MANBA – Beta-mannosidase, Homo sapiens [O00462] (entries 1 to 254 of 509)

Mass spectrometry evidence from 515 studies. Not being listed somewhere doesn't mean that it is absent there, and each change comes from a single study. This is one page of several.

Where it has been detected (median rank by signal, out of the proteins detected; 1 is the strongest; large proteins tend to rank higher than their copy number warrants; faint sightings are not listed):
- patient-derived glioblastoma cells	no. 110 of 4100 (1 study)
- retinal pigment epithelium	no. 430 of 7100 (1 study)
- hepatocyte-like cells	no. 450 of 3300 (1 study)
- saliva	no. 260 of 740 (3 studies, 100 to 340)
- iPSC-derived dopaminergic neurons	no. 910 of 8800 (1 study)
- SW1463 cells	no. 1000 of 8600 (1 study)
- iPSC-derived retinal pigment epithelium	no. 990 of 7600 (1 study)
- bronchoalveolar lavage fluid	no. 530 of 1900 (2 studies, 260 to 790)
- feces	no. 300 of 610 (1 study)
- cerebrospinal fluid	no. 410 of 1000 (14 studies, middle half 370 to 490)
- vitreous humor	no. 320 of 640 (1 study)
- microglia	no. 1100 of 7200 (1 study)
- proximal tubular epithelial cells	no. 1000 of 6400 (1 study)
- skin-derived mast cells	no. 850 of 4100 (1 study)
- nucleus pulposus	no. 380 of 830 (1 study)
- pleura	no. 1000 of 5500 (1 study)
- aqueous humor	no. 430 of 940 (4 studies, 320 to 590)
- iPSC-derived microglia	no. 970 of 4800 (4 studies, 780 to 2000)
- NP/inner annulus fibrosus	no. 440 of 990 (1 study)
- tear fluid	no. 690 of 2400 (5 studies, 440 to 960)
- AML blasts	no. 1100 of 5800 (2 studies, 570 to 1600)
- N/TERT-1 keratinocytes	no. 1200 of 6900 (1 study)
- ARPE-19 cells	no. 1300 of 8300 (1 study)
- choroid plexus organoids	no. 1200 of 6300 (1 study)
- induced hepatocytes	no. 1100 of 5900 (1 study)
- tear fluid and conjunctival cells	no. 500 of 1100 (1 study)
- inner annulus fibrosus	no. 480 of 970 (1 study)
- iPSC-derived macrophages	no. 1000 of 4500 (4 studies, 420 to 1600)
- differentiated neurons	no. 900 of 3200 (1 study)
- urine	no. 660 of 1700 (8 studies, middle half 490 to 820)
- lentoid bodies	no. 1500 of 8700 (1 study)
- pancreatic duct-like organoids	no. 1200 of 5200 (2 studies, 610 to 1700)
- semen	no. 570 of 1300 (2 studies, 390 to 760)
- TT cells	no. 1500 of 8100 (1 study)
- stem cell-derived islets	no. 1200 of 4700 (1 study)
- amniotic fluid	no. 770 of 1700 (2 studies, 760 to 780)
- sweat	no. 560 of 920 (2 studies, 520 to 600)
- blood neutrophils	no. 1200 of 3800 (9 studies, middle half 1100 to 1500)
- TEX cells	no. 1600 of 6800 (1 study)
- acute myeloid leukemia cells	no. 1300 of 4300 (1 study)
- hepatic progenitor cells	no. 1100 of 3400 (1 study)
- leukemic stem/progenitor cells	no. 1700 of 7800 (1 study)
- HBLAK cells	no. 980 of 2400 (1 study)
- stem cell-derived cerebral organoids	no. 1500 of 5600 (1 study)
- kidney tubular epithelial cells	no. 2000 of 9200 (1 study)
- 3D bone model	no. 1200 of 3300 (1 study)
- foreskin fibroblasts	no. 1800 of 7200 (1 study)
- bone marrow	no. 1300 of 3800 (2 studies, 1000 to 1700)
- peripheral blood leukemia cells	no. 1600 of 5600 (3 studies, 1100 to 1900)
- iPSC-derived endothelial cells	no. 1800 of 6700 (1 study)
- trophectoderm stem cells	no. 1200 of 3000 (1 study)
- HPAC cells	no. 1700 of 6100 (1 study)
- SGBS preadipocytes	no. 1100 of 2600 (1 study)
- Hep3B2.1-7 cells	no. 1800 of 6600 (1 study)
- T47D cells	no. 1600 of 4800 (7 studies, 710 to 3500)
- adipose tissue mast cells	no. 1300 of 3000 (1 study)
- mesenchymal stem cells	no. 1400 of 3300 (3 studies, 940 to 4200)
- macrophages	no. 1500 of 3900 (1 study)
- lung	no. 2300 of 8800 (3 studies, 2200 to 4800)
- iPSC-derived astrocytes	no. 2000 of 6800 (4 studies, 770 to 4700)
- astrocytes	no. 1800 of 5600 (1 study)
- peripheral blood AML blasts	no. 1800 of 5500 (1 study)
- patient-derived tumoroids	no. 2000 of 6600 (1 study)
- peripheral blood leukocytes	no. 1600 of 4100 (1 study)
- prostate cancer organoids	no. 2100 of 7100 (1 study)
- NCI-H660 cells	no. 2500 of 9500 (1 study)
- LNCaP cells	no. 2000 of 6000 (7 studies, 710 to 3500)
- H441 cells	no. 2200 of 7600 (3 studies, 1800 to 3600)
- head and neck squamous cell carcinoma tumor	no. 2500 of 9200 (1 study)
- pancreatic β-like cell spheroids	no. 1200 of 2400 (1 study)
- outer annulus fibrosus	no. 1000 of 1500 (1 study)
- bone marrow leukemic blasts	no. 1200 of 2200 (1 study)
- astrocytes (Homo sapiens with Human immunodeficiency virus 1 with Severe acute respiratory syndrome coronavirus 2)	no. 1900 of 5600 (1 study)
- sputum	no. 1100 of 1800 (3 studies, 480 to 1400)
- MRC-5 cells	no. 2000 of 5900 (1 study)
- low-density neutrophils	no. 1500 of 3100 (1 study)
- monocyte-derived macrophages	no. 2000 of 5700 (6 studies, 1100 to 3800)
- PC-3 cells	no. 1700 of 3900 (3 studies, 910 to 4500)
- iPSC-derived neural cells	no. 2500 of 8300 (1 study)
- Ishikawa cells	no. 2300 of 6800 (1 study)
- mobilized peripheral blood CD34+ cells	no. 2500 of 8300 (1 study)
- MCF7 and T47D cells	no. 2400 of 7400 (1 study)
- cardiac microtissue	no. 1600 of 3300 (1 study)
- hepatic stellate cells	no. 2300 of 6400 (1 study)
- astrocytes (Homo sapiens with Severe acute respiratory syndrome coronavirus 2)	no. 2100 of 5600 (1 study)
- SK-BR-3 cells	no. 2100 of 5600 (1 study)
- iPSC-derived astrocytes (Homo sapiens with JC polyomavirus)	no. 2500 of 7600 (1 study)
- skin mast cells	no. 1600 of 2900 (1 study)
- AGS cells	no. 2300 of 6400 (2 studies, 1900 to 2800)
- neutrophils	no. 1600 of 3100 (4 studies, 840 to 1900)
- THP-1 cells (Homo sapiens with Semliki Forest virus)	no. 2100 of 4900 (1 study)
- thyroid	no. 1400 of 2100 (2 studies, 1300 to 1400)
- GP2d cells	no. 2400 of 6200 (1 study)
- midbrain organoids	no. 2000 of 4400 (2 studies, 1500 to 2500)
- MRC-5 cells (Homo sapiens with Simian adenovirus Y25 with Severe acute respiratory syndrome coronavirus 2)	no. 2400 of 5900 (1 study)
- K562 cells	no. 2600 of 7300 (7 studies, 1800 to 4700)
- cardiac organoids	no. 2300 of 5200 (2 studies, 2000 to 2500)
- AML cells	no. 2400 of 5800 (4 studies, 1300 to 4500)
- breast tumor	no. 2400 of 5700 (2 studies, 2000 to 2800)
- iPSC-derived cardiomyocytes	no. 2500 of 6400 (4 studies, 1900 to 4000)
- hESC-derived organoids	no. 2700 of 7200 (1 study)
- limbal epithelial stem cells	no. 2000 of 4100 (1 study)
- LS1034 cells	no. 2800 of 7900 (1 study)
- LNCaP AI cells	no. 2600 of 6700 (1 study)
- intestinal epithelial cell monolayers	no. 2400 of 5500 (1 study)
- NB4 cells	no. 2300 of 4900 (2 studies, 1600 to 2900)
- enteroids	no. 2600 of 6300 (1 study)
- brain	no. 2000 of 3800 (1 study)
- neuroepithelial stem cells	no. 1900 of 3200 (1 study)
- BT-474 cells	no. 2500 of 5800 (4 studies, 1000 to 4500)
- neural stem cells	no. 3000 of 8400 (2 studies, 1700 to 4300)
- coronary artery smooth muscle cells	no. 2000 of 3600 (2 studies, 1700 to 2300)
- HCCLM3 cells	no. 2600 of 5800 (1 study)
- prostate tumor orthograft (Homo sapiens with Mus musculus)	no. 1700 of 2700 (1 study)
- Caco-2 cells	no. 2800 of 7100 (2 studies, 840 to 4800)
- MEL202 R625G-DEG cells	no. 3000 of 7900 (1 study)
- LS174T cells	no. 2600 of 6000 (1 study)
- iPSC-derived cortical neurons	no. 2300 of 4600 (1 study)
- cerebral organoids	no. 2700 of 6500 (6 studies, 970 to 4700)
- cardiac fibroblasts	no. 1900 of 3200 (2 studies, 1600 to 2200)
- vertebra	no. 2600 of 5700 (1 study)
- pelvis	no. 2600 of 5400 (1 study)
- embryonic stem cells	no. 2900 of 7200 (5 studies, 2100 to 4400)
- cytotrophoblast progenitor cells	no. 1900 of 2900 (1 study)
- Hs 578T cells	no. 2600 of 5600 (2 studies, 1300 to 3900)
- Kasumi-1 cells	no. 2500 of 5000 (2 studies, 1800 to 3200)
- skull	no. 2500 of 5100 (1 study)
- LS180 cells	no. 3800 of 11000 (1 study)
- SU.86.86 cells	no. 3200 of 7900 (1 study)
- induced pluripotent stem cells	no. 3200 of 7700 (14 studies, middle half 2600 to 3800)
- valve interstitial cells	no. 3200 of 7600 (1 study)
- sperm	no. 3000 of 6800 (2 studies)
- SNU-423 cells	no. 3000 of 6600 (1 study)
- LP-1 cells	no. 3300 of 8100 (1 study)
- NB1 cells	no. 3300 of 8300 (2 studies, 2900 to 3700)
- medulla oblongata	no. 2000 of 2900 (1 study)
- embryoid bodies	no. 3100 of 7200 (1 study)
- colorectal tumor	no. 3300 of 8000 (2 studies, 2600 to 4000)
- occipital cortex	no. 2300 of 3800 (1 study)
- jejunal enteroids	no. 3100 of 6700 (1 study)
- HepG2 cells	no. 3200 of 7200 (15 studies, middle half 2300 to 3600)
- induced neurons	no. 3300 of 7600 (3 studies, 2200 to 4800)
- brown adipocytes	no. 2100 of 3100 (1 study)
- colon	no. 2600 of 4600 (2 studies, 2200 to 3000)
- umbilical vein endothelial cells	no. 3100 of 6500 (1 study)
- THP-1 macrophages	no. 2800 of 5500 (2 studies, 2200 to 3500)
- HFFF2 cells	no. 3100 of 6700 (1 study)
- HT-1080 cells	no. 3500 of 8500 (2 studies, 3100 to 3900)
- trophoblast stem cells	no. 2500 of 4400 (1 study)
- KM12C cells	no. 3200 of 6800 (1 study)
- memory T cells	no. 2900 of 5500 (1 study)
- KM12SM cells	no. 3200 of 6700 (1 study)
- JJN-3 cells	no. 3600 of 8400 (1 study)
- mesangial cells	no. 3300 of 6800 (1 study)
- DLD-1 cells	no. 3800 of 8900 (3 studies, 3100 to 5600)
- mammary xenograft tumor (Homo sapiens with Mus musculus)	no. 3600 of 8300 (1 study)
- cardiac endothelial cells	no. 3700 of 8400 (1 study)
- HCC1937 cells	no. 2600 of 4100 (1 study)
- cortical organoids	no. 2800 of 4900 (3 studies, 2700 to 3100)
- HBEC3-KT cells	no. 2800 of 4600 (1 study)
- PEER cells	no. 2400 of 3400 (1 study)
- SCC13 cells	no. 2700 of 4400 (1 study)
- iPSC-derived cardioids	no. 2800 of 4600 (1 study)
- OCI-AML5 cells	no. 3100 of 5900 (1 study)
- carotid atherosclerotic plaque	no. 2700 of 4400 (1 study)
- SUM159PT cells	no. 3200 of 6000 (2 studies, 2200 to 4200)
- CD34+ hematopoietic stem/progenitor cells	no. 3400 of 7000 (1 study)
- GSC456 glioblastoma stem cells	no. 3500 of 7000 (1 study)
- iPSC-derived neurons	no. 3800 of 8100 (3 studies, 3000 to 4500)
- iPSC-derived cardiomyocyte differentiation culture	no. 2800 of 4400 (1 study)
- Mono-Mac-6 cells	no. 3300 of 6000 (1 study)
- melanoma	no. 3700 of 7400 (2 studies, 2400 to 5000)
- dermal fibroblasts	no. 3200 of 5700 (3 studies, 3100 to 4400)
- HepAD38 cells	no. 2800 of 4400 (1 study)
- 22Rv1 cells	no. 3400 of 6300 (4 studies, 3300 to 4000)
- VCaP cells	no. 3600 of 7100 (1 study)
- ovarian tumor	no. 3800 of 7700 (2 studies, 3200 to 4300)
- PLB-985 cells	no. 3300 of 5900 (1 study)
- WaGa cells (Homo sapiens with Merkel cell polyomavirus)	no. 2800 of 4200 (1 study)
- granulosa cells	no. 3300 of 5700 (1 study)
- peripheral blood mononuclear cells	no. 3500 of 6300 (3 studies, 2700 to 4000)
- GAMG cells	no. 3600 of 6600 (1 study)
- ME-1 cells	no. 3300 of 5800 (1 study)
- liver spheroids	no. 3400 of 5900 (1 study)
- MCF-7 cells	no. 3600 of 6700 (14 studies, middle half 3200 to 4000)
- HL-60 cells	no. 3400 of 5700 (3 studies, 1800 to 3400)
- CD34+ bone marrow cells	no. 2800 of 4100 (1 study)
- colon organoids	no. 3300 of 5400 (2 studies, 1300 to 5200)
- aortic smooth muscle cells	no. 3200 of 5300 (1 study)
- MV4-11 cells	no. 3800 of 7000 (4 studies, 2800 to 4100)
- MAST109 cells	no. 4200 of 8700 (1 study)
- cultured adipocytes	no. 3500 of 6000 (1 study)
- SEM cells	no. 4100 of 8100 (1 study)
- HT-29 cells	no. 4100 of 8300 (4 studies, 3600 to 4600)
- telencephalic organoids	no. 3500 of 5900 (1 study)
- pancreas	no. 3600 of 6300 (2 studies, 2900 to 4300)
- HEK293 cells	no. 4100 of 8200 (5 studies, 1100 to 6100)
- lung tumor	no. 3800 of 6800 (2 studies, 2900 to 4600)
- pancreatic islets	no. 3100 of 4700 (1 study)
- placenta barrier model	no. 3800 of 7000 (1 study)
- OCI-AML2 cells	no. 3600 of 6100 (1 study)
- N/TERT keratinocytes	no. 3100 of 4700 (1 study)
- adrenal gland	no. 3800 of 6900 (2 studies, 3400 to 4300)
- liver	no. 3800 of 6600 (2 studies, 3300 to 4200)
- organotypic epidermis	no. 3800 of 6700 (1 study)
- blood outgrowth endothelial cells	no. 4200 of 8300 (1 study)
- MDA-MB-231-LM2 cells	no. 3500 of 5600 (1 study)
- SCaBER cells	no. 3400 of 5400 (1 study)
- EOL-1 cells	no. 3600 of 5900 (1 study)
- PL-21 cells	no. 3500 of 5700 (1 study)
- HFFF2 cells (Homo sapiens with Human betaherpesvirus 5)	no. 3900 of 6800 (1 study)
- Mast97 cells	no. 4400 of 8700 (1 study)
- iPS cells	no. 4000 of 7100 (2 studies, 3000 to 5000)
- EBC-1 cells	no. 4000 of 7100 (1 study)
- Huh7 cells (Homo sapiens with SARS coronavirus)	no. 3800 of 6500 (1 study)
- THP-1 cells	no. 3500 of 5600 (6 studies, 2300 to 4300)
- KBM-7 cells	no. 4100 of 7500 (1 study)
- exocrine pancreas parenchyma	no. 3600 of 5900 (1 study)
- BE(2)-C cells	no. 4100 of 7400 (1 study)
- iPSC-derived midbrain progenitor cells	no. 3900 of 6700 (1 study)
- Jurkat cells	no. 4000 of 7200 (6 studies, 3700 to 5000)
- endothelial colony forming cells	no. 4400 of 8300 (1 study)
- pancreatic tumor	no. 4400 of 8200 (2 studies, 4300 to 4400)
- OCI-Ly1 cells	no. 4300 of 7900 (1 study)
- Huh7 cells	no. 4200 of 7600 (7 studies, 2900 to 5400)
- ML-2 cells	no. 3700 of 5800 (1 study)
- KCNR cells	no. 4500 of 8700 (1 study)
- H460 cells	no. 3900 of 6500 (1 study)
- U937 cells	no. 3700 of 5800 (2 studies, 3000 to 4400)
- colorectal cancer organoids	no. 3900 of 6300 (2 studies, 3800 to 3900)
- BT-549 cells	no. 4100 of 7000 (3 studies, 1400 to 4700)
- KM12 cells	no. 4000 of 6700 (1 study)
- HFF-1 cells (Homo sapiens with Human betaherpesvirus 5)	no. 3500 of 5100 (1 study)
- neural progenitor cells	no. 4200 of 7300 (3 studies, 3800 to 5000)
- SK-MEL-28 cells	no. 5100 of 11000 (1 study)
- bone marrow plasma cells	no. 3800 of 5900 (1 study)
- HEK293T cells	no. 4500 of 8100 (6 studies, 1900 to 5900)
- lung endothelial cells	no. 4600 of 8500 (1 study)
- liver metastasis	no. 4200 of 7000 (1 study)
- A549 cells	no. 4600 of 8100 (3 studies, 4200 to 5900)
- MM6 cells	no. 3900 of 5900 (1 study)
- cholangiocytes	no. 4400 of 7500 (1 study)
- colon goblet cells	no. 4200 of 6800 (1 study)
- neurons	no. 3900 of 5800 (1 study)
- anterior lens capsule	no. 3800 of 5500 (1 study)
- synovial fibroblasts	no. 3900 of 6000 (1 study)
- vertebra bone marrow	no. 3800 of 5400 (1 study)
- SH-SY5Y cells	no. 4800 of 8700 (7 studies, 3200 to 6100)
- aortic endothelial cells	no. 4800 of 8600 (1 study)
- MDA-MB-231 cells	no. 4100 of 6300 (4 studies, 2000 to 5900)
- pelvis bone marrow	no. 3800 of 5500 (1 study)
- double-positive cells	no. 3900 of 5800 (1 study)
- Ewing sarcoma cells	no. 4400 of 7300 (1 study)
- prostate cancer cells	no. 4800 of 8400 (2 studies, 4600 to 5000)